== RPL5 – Large ribosomal subunit protein uL18 in Candida albicans ==

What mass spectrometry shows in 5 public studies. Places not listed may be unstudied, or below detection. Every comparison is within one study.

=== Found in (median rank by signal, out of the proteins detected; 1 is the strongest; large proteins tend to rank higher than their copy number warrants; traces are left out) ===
  cultured cells [no. 93 of 3600 (3 studies, 73 to 100)]
  bone marrow-derived macrophages (Mus musculus with Candida albicans) [no. 440 of 9300 (1 study)]

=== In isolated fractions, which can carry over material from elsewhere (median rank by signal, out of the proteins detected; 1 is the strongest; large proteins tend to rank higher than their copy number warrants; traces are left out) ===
  cultured cells, mitochondria [no. 480 of 2000 (1 study)]

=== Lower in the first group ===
  Candida albicans SC5314 cells | Lee medium vs YNB minimal medium | 2.2-fold (n=4)